## Barbituric acid

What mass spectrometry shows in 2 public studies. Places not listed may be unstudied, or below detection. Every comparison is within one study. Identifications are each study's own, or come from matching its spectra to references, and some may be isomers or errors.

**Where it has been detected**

- fruit (Eriobotrya japonica) [1 study]
- liver (Macaca fascicularis) [1 study]
- hepatic portal vein serum (Macaca fascicularis) [1 study]